**Danio rerio hkdc1 Hexokinase [B8A5H6]**

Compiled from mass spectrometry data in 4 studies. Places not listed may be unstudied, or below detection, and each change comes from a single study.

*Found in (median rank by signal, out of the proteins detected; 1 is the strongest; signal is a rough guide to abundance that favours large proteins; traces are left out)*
gastrointestinal tract: no. 470 of 1700 (1 study)
liver: no. 1000 of 5200 (1 study)
larva: no. 3800 of 6000 (1 study)
larval trunk: no. 3700 of 5700 (1 study)